# RAB31 (RAB31, member RAS onco family) in Equus caballus

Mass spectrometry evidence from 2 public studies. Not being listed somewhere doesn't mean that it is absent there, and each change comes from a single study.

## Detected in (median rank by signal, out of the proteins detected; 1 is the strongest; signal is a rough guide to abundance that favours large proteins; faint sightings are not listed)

myofibroblasts [no. 1000 of 3200 (1 study)]
superficial digital flexor tendon [no. 1700 of 4600 (1 study)]
common digital extensor tendon [no. 1700 of 3800 (1 study)]
deep digital flexor tendon [no. 1800 of 3900 (1 study)]